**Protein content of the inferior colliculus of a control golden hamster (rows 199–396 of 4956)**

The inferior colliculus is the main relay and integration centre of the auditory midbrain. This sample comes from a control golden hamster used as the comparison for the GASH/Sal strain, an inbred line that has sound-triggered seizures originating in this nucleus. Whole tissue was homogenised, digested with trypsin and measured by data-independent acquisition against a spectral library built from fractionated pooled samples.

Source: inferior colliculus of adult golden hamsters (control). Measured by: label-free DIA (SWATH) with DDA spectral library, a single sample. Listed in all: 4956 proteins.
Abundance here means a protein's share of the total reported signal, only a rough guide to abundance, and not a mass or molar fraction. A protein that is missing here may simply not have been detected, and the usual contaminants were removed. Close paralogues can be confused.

| rank | id | protein name | amount (%) |
| --- | --- | --- | --- |
| 199 | A0A1U7R7U2 |  | 0.071 |
| 200 | Qdpr | Dihydropteridine reductase | 0.071 |
| 201 | Atp2b1 | Calcium-transporting ATPase | 0.071 |
| 202 | A0A3Q0CTG2 |  | 0.071 |
| 203 | Ap2a1 | AP-2 complex subunit alpha | 0.071 |
| 204 | A0A3Q0CMP4 |  | 0.069 |
| 205 | LOC101829715 | Glutathione S-transferase | 0.068 |
| 206 | Fh | Fumarate hydratase, mitochondrial | 0.068 |
| 207 | Vamp2 | Vesicle-associated membrane protein 2 | 0.067 |
| 208 | Crnkl1 | Crooked neck-like protein 1 | 0.067 |
| 209 | Dnm3 | Dynamin-3 | 0.067 |
| 210 | HSPD1 | 60 kDa heat shock protein, mitochondrial | 0.066 |
| 211 | Immt | MICOS complex subunit MIC60 | 0.066 |
| 212 | A0A1U7RB44 |  | 0.064 |
| 213 | LOC110339287 | Cytochrome c1, heme protein, mitochondrial | 0.064 |
| 214 | A0A3Q0CUG8 |  | 0.063 |
| 215 | A0A3Q0DC70 |  | 0.063 |
| 216 | Sod1 | Superoxide dismutase [Cu-Zn] | 0.063 |
| 217 | Syt2 | Synaptotagmin | 0.062 |
| 218 | A0A1U7Q7X8 |  | 0.062 |
| 219 | Acly | ATP-citrate synthase | 0.062 |
| 220 | A0A3Q0DBM0 |  | 0.061 |
| 221 | A0A3Q0CV25 |  | 0.061 |
| 222 | Aldh6a1 | Methylmalonate-semialdehyde/malonate-semialdehyde dehydrogenase [acylating], mitochondrial | 0.061 |
| 223 | A0A3Q0DA61 |  | 0.061 |
| 224 | A0A1U8BSF0 |  | 0.061 |
| 225 | Pcsk1n | ProSAAS | 0.061 |
| 226 | Ncdn | Neurochondrin | 0.061 |
| 227 | LOC106021303 | Cytochrome c, somatic | 0.06 |
| 228 | A0A3Q0CT96 |  | 0.059 |
| 229 | A0A3Q0D5L6 |  | 0.059 |
| 230 | Fasn | Fatty acid synthase | 0.058 |
| 231 | A0A3Q0D1X6 |  | 0.058 |
| 232 | Gstm3 | Glutathione S-transferase | 0.058 |
| 233 | Rab2a | Ras-related protein Rab-2A | 0.058 |
| 234 | LOC101841805 | Cytochrome c oxidase subunit 7A2, mitochondrial | 0.058 |
| 235 | Anxa5 | Annexin | 0.057 |
| 236 | A0A3Q0D353 |  | 0.057 |
| 237 | A0A3Q0D2S5 |  | 0.057 |
| 238 | Ap2m1 | AP-2 complex subunit mu | 0.057 |
| 239 | LOC101839974 | Cytochrome b-c1 complex subunit Rieske, mitochondrial | 0.056 |
| 240 | Gja1 | Gap junction protein | 0.056 |
| 241 | Gnb2 | Guanine nucleotide-binding protein G(I)/G(S)/G(T) subunit beta-2 | 0.056 |
| 242 | Camk2b | calcium/calmodulin-dependent protein kinase | 0.056 |
| 243 | Dlst | Dihydrolipoyllysine-residue succinyltransferase component of 2-oxoglutarate dehydrogenase complex, mitochondrial | 0.055 |
| 244 | Suclg1 | Succinate--CoA ligase [ADP/GDP-forming] subunit alpha, mitochondrial | 0.055 |
| 245 | A0A3Q0CPL0 |  | 0.055 |
| 246 | Tst | Sulfurtransferase | 0.054 |
| 247 | Phb2 | Prohibitin | 0.054 |
| 248 | A0A1U8BX04 |  | 0.054 |
| 249 | Rtn4 | Reticulon | 0.054 |
| 250 | A0A3Q0CPU1 |  | 0.054 |
| 251 | Dpysl5 | Dihydropyrimidinase-related protein 5 | 0.053 |
| 252 | A0A3Q0CCS4 |  | 0.053 |
| 253 | Ppp3ca | Serine/threonine-protein phosphatase | 0.052 |
| 254 | Cct8 | T-complex protein 1 subunit theta | 0.052 |
| 255 | Snca | Alpha-synuclein | 0.052 |
| 256 | Cntnap1 | Contactin-associated protein 1 isoform X1 | 0.052 |
| 257 | LOC101842058 | Cytochrome c, somatic-like | 0.052 |
| 258 | Atp6v0d1 | V-type proton ATPase subunit | 0.052 |
| 259 | LOC101828182 | Serotransferrin | 0.052 |
| 260 | A0A3Q0CIQ8 |  | 0.051 |
| 261 | A0A1U8C0S7 |  | 0.051 |
| 262 | Gls | glutaminase | 0.051 |
| 263 | Idh2 | Isocitrate dehydrogenase [NADP] | 0.051 |
| 264 | Atp5me | ATP synthase F(0) complex subunit e, mitochondrial | 0.051 |
| 265 | A0A1U8BV28 |  | 0.051 |
| 266 | Tpm3 | Tropomyosin alpha-3 chain isoform X12 | 0.05 |
| 267 | Prdx5 | Peroxiredoxin-5 | 0.05 |
| 268 | Sncb | Beta-synuclein | 0.05 |
| 269 | A0A1U7QS69 |  | 0.05 |
| 270 | Idh3g | Isocitrate dehydrogenase [NAD] subunit, mitochondrial | 0.049 |
| 271 | Bcan | Brevican core protein | 0.049 |
| 272 | Septin7 | Septin | 0.049 |
| 273 | A0A1U7QNJ2 |  | 0.049 |
| 274 | Ndufa10 | NADH dehydrogenase [ubiquinone] 1 alpha subcomplex subunit 10, mitochondrial | 0.049 |
| 275 | Ca4 | Carbonic anhydrase | 0.048 |
| 276 | A0A3Q0CEL5 |  | 0.048 |
| 277 | Snap91 | Clathrin coat assembly protein AP180 | 0.048 |
| 278 | Pfn1 | Profilin | 0.047 |
| 279 | Anxa6 | Annexin | 0.046 |
| 280 | Cct5 | T-complex protein 1 subunit epsilon | 0.046 |
| 281 | Hsp90b1 | Endoplasmin | 0.046 |
| 282 | Canx | Calnexin | 0.046 |
| 283 | Stip1 | Stress-induced-phosphoprotein 1 | 0.045 |
| 284 | Ap5z1 | AP-5 complex subunit zeta-1 | 0.045 |
| 285 | Fth1 | Ferritin | 0.045 |
| 286 | Slc1a6 | Amino acid transporter | 0.045 |
| 287 | Sv2a | Synaptic vesicle glycoprotein 2A | 0.045 |
| 288 | Rab1a | small monomeric GTPase | 0.044 |
| 289 | Synj1 | Synaptojanin-1 | 0.044 |
| 290 | K9RY96 | Microtubule-associated protein | 0.044 |
| 291 | Atp5pf | ATP synthase peripheral stalk subunit F6, mitochondrial | 0.044 |
| 292 | Arf3 | ADP-ribosylation factor | 0.044 |
| 293 | A0A1U7RJY0 |  | 0.044 |
| 294 | Eef1a2 | Elongation factor 1-alpha | 0.043 |
| 295 | LOC101822653 | Prosaposin | 0.043 |
| 296 | Clta | Clathrin light chain | 0.042 |
| 297 | Rtn1 | Reticulon | 0.042 |
| 298 | Atp2b2 | Calcium-transporting ATPase | 0.042 |
| 299 | Epb41l1 | Band 4.1-like protein 1 isoform X3 | 0.042 |
| 300 | A0A1U7R6Z8 |  | 0.042 |
| 301 | A0A3Q0CH44 |  | 0.042 |
| 302 | LOC101834557 | Cytochrome c oxidase subunit 5B, mitochondrial | 0.041 |
| 303 | A0A3Q0CM90 |  | 0.041 |
| 304 | Ehd4 | EH domain-containing protein 4 | 0.041 |
| 305 | Ogdhl | 2-oxoglutarate dehydrogenase-like, mitochondrial | 0.041 |
| 306 | Pdhx | Dihydrolipoamide acetyltransferase component of pyruvate dehydrogenase complex | 0.041 |
| 307 | Cct2 | T-complex protein 1 subunit beta | 0.04 |
| 308 | Kpnb1 | Importin subunit beta-1 | 0.039 |
| 309 | Arhgdia | Rho GDP-dissociation inhibitor 1 | 0.039 |
| 310 | Fscn1 | Fascin | 0.039 |
| 311 | A0A3Q0CUT6 |  | 0.039 |
| 312 | Otub1 | Ubiquitin thioesterase | 0.038 |
| 313 | Atp6v1h | V-type proton ATPase subunit H | 0.038 |
| 314 | A0A3Q0CHU1 |  | 0.038 |
| 315 | A0A1U8BF92 |  | 0.038 |
| 316 | Hibadh | 3-hydroxyisobutyrate dehydrogenase | 0.038 |
| 317 | A0A1U8C7P3 |  | 0.038 |
| 318 | A0A3Q0D6Q5 |  | 0.037 |
| 319 | Pea15 | Astrocytic phosphoprotein PEA-15 | 0.037 |
| 320 | Pitpna | Phosphatidylinositol transfer protein alpha isoform | 0.037 |
| 321 | A0A3Q0CNA2 |  | 0.037 |
| 322 | Endod1 | Endonuclease domain-containing 1 protein | 0.037 |
| 323 | A0A1U7QSW4 |  | 0.036 |
| 324 | Ndufv1 | NADH dehydrogenase [ubiquinone] flavoprotein 1, mitochondrial | 0.036 |
| 325 | A0A3Q0CGE1 |  | 0.036 |
| 326 | A0A3Q0D7A9 |  | 0.036 |
| 327 | Acadl | Long-chain specific acyl-CoA dehydrogenase, mitochondrial | 0.036 |
| 328 | Pacsin1 | Protein kinase C and casein kinase substrate in neurons protein 1 | 0.036 |
| 329 | Rac1 | small monomeric GTPase | 0.036 |
| 330 | Rab13 | Ras-related protein Rab-13 | 0.036 |
| 331 | Sptbn2 | Spectrin beta chain | 0.036 |
| 332 | Vps35 | Vacuolar protein sorting-associated protein 35 | 0.035 |
| 333 | Rab7a | Ras-related protein Rab-7a | 0.035 |
| 334 | A0A1U7QCV6 |  | 0.035 |
| 335 | Ube2n | Ubiquitin-conjugating enzyme E2 N | 0.035 |
| 336 | Hadhb | Trifunctional enzyme subunit beta, mitochondrial | 0.035 |
| 337 | A0A1U7Q3J9 |  | 0.035 |
| 338 | A0A1U8CIK9 |  | 0.034 |
| 339 | Septin5 | Septin | 0.034 |
| 340 | Wdr1 | WD repeat-containing protein 1 | 0.034 |
| 341 | Ctsd | Cathepsin D | 0.034 |
| 342 | Usp5 | Ubiquitin carboxyl-terminal hydrolase | 0.033 |
| 343 | ATP8 | ATP synthase complex subunit 8 | 0.033 |
| 344 | Cend1 | Cell cycle exit and neuronal differentiation protein 1 | 0.033 |
| 345 | Hnrnpu | Heterogeneous nuclear ribonucleoprotein U | 0.033 |
| 346 | Ndufb10 | NADH dehydrogenase [ubiquinone] 1 beta subcomplex subunit 10 | 0.032 |
| 347 | Aars1 | Alanine--tRNA ligase, cytoplasmic | 0.032 |
| 348 | Etfb | Electron transfer flavoprotein subunit beta | 0.032 |
| 349 | A0A3Q0D147 |  | 0.032 |
| 350 | A0A1U7QA56 |  | 0.032 |
| 351 | A0A3Q0CWM0 |  | 0.032 |
| 352 | Ndufa7 | NADH dehydrogenase [ubiquinone] 1 alpha subcomplex subunit 7 | 0.031 |
| 353 | A0A1U8D3B9 |  | 0.031 |
| 354 | Hpca | Neuron-specific calcium-binding protein hippocalcin | 0.031 |
| 355 | Vat1l | Synaptic vesicle membrane protein VAT-1 homolog-like isoform X1 | 0.031 |
| 356 | Apoe | Apolipoprotein E | 0.031 |
| 357 | Ndufa8 | NADH dehydrogenase [ubiquinone] 1 alpha subcomplex subunit 8 | 0.03 |
| 358 | Rab4a | Ras-related protein Rab-4 | 0.03 |
| 359 | LOC101840308 | Aldo-keto reductase family 1 member B1 | 0.03 |
| 360 | Dpysl4 | Dihydropyrimidinase-related protein 4 | 0.03 |
| 361 | Tubb6 | Tubulin beta chain | 0.03 |
| 362 | LOC101825739 | Cytochrome b-c1 complex subunit 7 | 0.03 |
| 363 | A0A3Q0CLH4 |  | 0.03 |
| 364 | A0A1U7R9U5 |  | 0.03 |
| 365 | Dctn2 | Dynactin subunit 2 | 0.03 |
| 366 | A0A1U8CNM0 |  | 0.03 |
| 367 | Atp6v1d | V-type proton ATPase subunit D | 0.03 |
| 368 | A0A3Q0DA60 |  | 0.03 |
| 369 | Ncam2 | Neural cell adhesion molecule 2 isoform X2 | 0.03 |
| 370 | APOAI | Apolipoprotein A-I | 0.029 |
| 371 | A0A1U8CFQ2 |  | 0.029 |
| 372 | LOC101825141 | GTP-binding nuclear protein Ran | 0.029 |
| 373 | Rpsa | Small ribosomal subunit protein uS2 | 0.029 |
| 374 | Ndufb8 | NADH dehydrogenase [ubiquinone] 1 beta subcomplex subunit 8, mitochondrial | 0.029 |
| 375 | Ahcy | Adenosylhomocysteinase | 0.029 |
| 376 | A0A3Q0D7Q3 |  | 0.029 |
| 377 | S100b | Protein S100 | 0.029 |
| 378 | A0A3Q0CW18 |  | 0.029 |
| 379 | A0A1U8CT86 |  | 0.028 |
| 380 | Acat1 | Acetyl-CoA acetyltransferase, mitochondrial | 0.028 |
| 381 | A0A3Q0CRY9 |  | 0.028 |
| 382 | A0A1U8BZB8 |  | 0.028 |
| 383 | P30116 | Glutathione S-transferase | 0.028 |
| 384 | Nipsnap2 | Protein NipSnap homolog 2 | 0.028 |
| 385 | A0A1U7QMX9 |  | 0.028 |
| 386 | Mapk1 | Mitogen-activated protein kinase | 0.028 |
| 387 | Gpd2 | Glycerol-3-phosphate dehydrogenase | 0.028 |
| 388 | Lrpprc | Leucine-rich PPR motif-containing protein, mitochondrial | 0.027 |
| 389 | Fbxo2 | F-box only protein 2 | 0.027 |
| 390 | Septin6 | Septin | 0.027 |
| 391 | Aldh7a1 | Alpha-aminoadipic semialdehyde dehydrogenase | 0.027 |
| 392 | Fabp5 | Fatty acid-binding protein 5 isoform X2 | 0.027 |
| 393 | A0A3Q0CRB3 |  | 0.027 |
| 394 | A0A1U7QDQ3 |  | 0.027 |
| 395 | Eprs1 | Bifunctional glutamate/proline--tRNA ligase | 0.027 |
| 396 | Cct7 | T-complex protein 1 subunit eta | 0.027 |